CLEC3B (C-type lectin domain family 3 member B), Canis lupus [E2RPB8]

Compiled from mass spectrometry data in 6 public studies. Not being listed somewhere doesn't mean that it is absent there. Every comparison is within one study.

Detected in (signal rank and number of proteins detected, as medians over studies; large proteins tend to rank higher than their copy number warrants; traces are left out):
• cerebrospinal fluid; #10 of 1000 (1 study)
• bone; #50 of 110 (1 study)
• blood plasma; #79 of 220 (1 study)
• mammary tumor; #630 of 2000 (1 study)

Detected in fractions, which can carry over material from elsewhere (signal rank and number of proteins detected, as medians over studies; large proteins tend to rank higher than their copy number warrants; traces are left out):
• cerebrospinal fluid, SEC fraction 5; #8 of 1200 (1 study)
• cerebrospinal fluid, depleted of abundant proteins; #12 of 1100 (1 study)
• cerebrospinal fluid, extracellular vesicles; #31 of 1300 (1 study)
• cerebrospinal fluid, SEC fraction 4; #70 of 1100 (1 study)
• blood serum, depleted of abundant proteins; #91 of 370 (1 study)
• distal colon, mucus; #750 of 3600 (1 study)

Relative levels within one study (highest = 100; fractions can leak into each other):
• fractions of cerebrospinal fluid: whole 100, depleted of abundant proteins 77, SEC fraction 5 50, extracellular vesicles 14, down to SEC fraction 4 7

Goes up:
• after splenectomy vs before splenectomy [albumin-depleted serum of dogs with precursor-targeted immune-mediated anemia]: 2.7-fold (n=4)

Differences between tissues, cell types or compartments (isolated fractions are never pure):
• SEC fraction 3 (EV-enriched) vs intact CSF [pooled cerebrospinal fluid from dogs]: 5.6-fold lower (n=3)
• SEC fraction 3 vs SEC fraction 5 [pooled cerebrospinal fluid from dogs]: 3.6-fold lower (n=3)